**Human umbilical cord blood plasma lipids compared with first-trimester maternal plasma (negative-mode LC-MS)**

Cord blood plasma collected at birth was compared with maternal plasma drawn in the first trimester within a Michigan mother–infant cohort. Lipids were profiled by untargeted reversed-phase LC-MS in negative ion mode. The two samples differ in both individual and time, since one reflects the fetal circulation at term and the other the mother in early pregnancy.

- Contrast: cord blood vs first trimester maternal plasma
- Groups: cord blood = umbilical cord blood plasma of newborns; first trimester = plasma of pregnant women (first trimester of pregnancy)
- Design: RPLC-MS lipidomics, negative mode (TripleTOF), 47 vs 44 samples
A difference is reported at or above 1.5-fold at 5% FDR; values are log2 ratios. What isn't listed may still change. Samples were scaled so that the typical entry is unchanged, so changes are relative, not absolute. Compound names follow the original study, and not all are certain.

Of 334 compounds tested, 41 were higher and 97 lower in “cord blood” than in “first trimester”.

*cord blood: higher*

| name | log2 fold change | same direction in |
| --- | --- | --- |
| FA 24:3 | +2.7 | 47/47 |
| FA 22:3 | +2.5 | 46/47 |
| LPC 20:4 | +2.5 | 46/47 |
| LPC 16:1 | +2.3 | 45/47 |
| LPE 22:6 | +2.0 | 46/47 |
| SM 36:0 | +2.0 | 47/47 |
| LPC 20:3 | +2.0 | 45/47 |
| FA 24:2 | +2.0 | 46/47 |
| LPC 22:4 | +1.8 | 46/47 |
| Cer 36:0;O2 | +1.7 | 47/47 |
| LPE 20:4 | +1.6 | 45/47 |
| FAHFA 32:3 | +1.6 | 42/47 |
| FA 22:2 | +1.6 | 46/47 |
| LPC 22:6 | +1.5 | 46/47 |
| FAHFA 32:0 | +1.5 | 45/47 |
| LPE 22:4 | +1.5 | 45/47 |
| FAHFA 42:7 | +1.5 | 45/47 |
| PC P-32:0 | +1.5 | 46/47 |
| SM 44:2 | +1.5 | 46/47 |
| SM 44:1 | +1.5 | 46/47 |
| SM 44:3 | +1.5 | 46/47 |
| LPE 22:5 | +1.4 | 45/47 |
| LPE 20:3 | +1.4 | 45/47 |
| Arachidonic acid | +1.4 | 46/47 |
| FAHFA 40:7 | +1.4 | 44/47 |
| FAHFA 31:0 | +1.4 | 44/47 |
| FAHFA 32:1 | +1.3 | 44/47 |
| FAHFA 34:4 | +1.3 | 43/47 |
| LPC 22:5 | +1.2 | 45/47 |
| FA 24:1 | +1.2 | 47/47 |
| PS 38:4 | +1.2 | 43/47 |
| PC 42:4 | +1.2 | 45/47 |
| SM 40:0 | +1.2 | 47/47 |
| SM 42:4 | +1.1 | 47/47 |
| Cer 42:0;O2 | +1.1 | 47/47 |
| FA 20:2 | +1.1 | 46/47 |
| PE 33:0 | +1.1 | 45/47 |
| LPC 14:0 | +1.1 | 44/47 |
| PC 34:0 | +1.1 | 46/47 |
| FAHFA 38:4 | +1.0 | 44/47 |
| PE 42:10 | +1.0 | 41/47 |

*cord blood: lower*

| molecule | log2 fold change | same direction in |
| --- | --- | --- |
| PI 36:2 | -2.6 | 46/47 |
| PE 34:3 | -2.3 | 44/47 |
| PE P-35:2 | -2.2 | 47/47 |
| PE P-36:2 | -2.1 | 46/47 |
| PC 33:2 | -2.1 | 47/47 |
| PE 36:2 | -2.0 | 45/47 |
| PE P-35:4 | -1.9 | 46/47 |
| PE 34:2 | -1.9 | 45/47 |
| PE P-34:2 | -1.9 | 46/47 |
| PE 33:2 | -1.9 | 46/47 |
| PC 30:2 | -1.8 | 43/47 |
| PE P-36:5 | -1.8 | 46/47 |
| Cer 41:1;O2 | -1.8 | 46/47 |
| PC 35:2 | -1.7 | 47/47 |
| PI 36:1 | -1.7 | 45/47 |
| PE 36:3 | -1.7 | 46/47 |
| PE P-32:2 | -1.7 | 46/47 |
| PC P-34:2 | -1.7 | 47/47 |
| PE P-34:4 | -1.7 | 46/47 |
| PE 36:5 | -1.6 | 46/47 |
| PC 35:5 | -1.6 | 41/47 |
| PE 37:6 | -1.5 | 46/47 |
| PC 32:2 | -1.5 | 46/47 |
| PG 36:3 | -1.5 | 45/47 |
| PE 36:1 | -1.5 | 43/47 |
| PC 32:3 | -1.5 | 46/47 |
| PC 34:2 | -1.5 | 46/47 |
| PI 34:2 | -1.4 | 45/47 |
| PC 34:5 | -1.4 | 41/47 |
| PC 33:3 | -1.4 | 44/47 |
| PE 35:2 | -1.4 | 45/47 |
| PE 34:1 | -1.4 | 44/47 |
| PE 36:6 | -1.4 | 45/47 |
| PC 34:4 | -1.4 | 47/47 |
| PE P-38:2 | -1.3 | 46/47 |
| PC 34:3 | -1.3 | 47/47 |
| PE 35:4 | -1.3 | 45/47 |
| PC P-35:2 | -1.3 | 45/47 |
| Cer 41:2;O2 | -1.3 | 47/47 |
| Cer 39:1;O2 | -1.3 | 46/47 |
| PE P-37:2 | -1.2 | 45/47 |
| PC 36:6 | -1.2 | 45/47 |
| PE 35:3 | -1.2 | 45/47 |
| PE 34:4 | -1.2 | 38/47 |
| SM 30:1 | -1.2 | 46/47 |
| SM 31:1 | -1.1 | 47/47 |
| PE 40:7 | -1.1 | 45/47 |
| Cer 42:0;O3 | -1.1 | 47/47 |
| Cer 40:0;O3 | -1.1 | 46/47 |
| Cer 40:1;O2 | -1.1 | 46/47 |
| PE P-34:3 | -1.1 | 39/47 |
| SM 41:1 | -1.1 | 46/47 |
| PE 38:5 | -1.0 | 44/47 |
| PE P-36:3 | -1.0 | 47/47 |
| SM 39:1 | -1.0 | 47/47 |
| PE 38:1 | -1.0 | 45/47 |
| Cer 43:1;O2 | -0.9 | 46/47 |
| PC 36:2 | -0.9 | 44/47 |
| PE 35:1 | -0.9 | 43/47 |
| PG 34:2 | -0.9 | 44/47 |
| PE P-38:5 | -0.9 | 47/47 |
| PI 34:1 | -0.9 | 44/47 |
| PE P-37:5 | -0.9 | 43/47 |
| Cer 38:1;O2 | -0.9 | 45/47 |
| SM 36:4;O2 | -0.9 | 45/47 |
| PE P-38:1 | -0.9 | 41/47 |
| PE 38:7 | -0.9 | 43/47 |
| PE 32:2 | -0.9 | 43/47 |
| GlcCer 40:1;O2 | -0.9 | 44/47 |
| PE 38:2 | -0.8 | 45/47 |
| PE 30:0 | -0.8 | 44/47 |
| PE P-38:3 | -0.8 | 45/47 |
| PC 35:3 | -0.8 | 47/47 |
| PE P-37:4 | -0.8 | 45/47 |
| Cer 57:2;O2 | -0.8 | 42/47 |
| Cer 42:1;O2 | -0.8 | 45/47 |
| PE P-36:6 | -0.7 | 42/47 |
| PE 39:6 | -0.7 | 45/47 |
| PG 34:1 | -0.7 | 43/47 |
| Cer 41:0;O3 | -0.7 | 36/47 |
| PC 36:5 | -0.7 | 44/47 |
| PC 37:2 | -0.7 | 46/47 |
| Cer 42:2;O2 | -0.7 | 43/47 |
| SM 32:1 | -0.7 | 46/47 |
| PE P-38:4 | -0.7 | 44/47 |
| SM 41:2 | -0.7 | 47/47 |
| PE 36:4 | -0.6 | 44/47 |
| PG 36:2 | -0.6 | 44/47 |
| Cer 40:2;O2 | -0.6 | 45/47 |
| PC 42:10 | -0.6 | 40/47 |
| PE 40:5 | -0.6 | 40/47 |
| PE P-40:5 | -0.6 | 44/47 |
| PE 40:4 | -0.6 | 43/47 |
| Cer 42:1;O3 | -0.6 | 41/47 |
| Cer 32:1;O2 | -0.6 | 44/47 |
| PE 37:2 | -0.6 | 38/47 |
| Cer 39:2;O2 | -0.6 | 38/47 |

Lysophospholipids carrying arachidonic or docosahexaenoic acid (LPC 20:4, LPC 22:6, LPE 22:6) and several very-long-chain polyunsaturated fatty acids are higher in cord blood, consistent with placental supply of these fatty acids to the fetus. Many diacyl and ether-linked PE, PC and PI species are lower in cord blood. Cord blood has lower overall lipoprotein lipid than adult plasma, so these comparisons are best read as differences in lipid composition.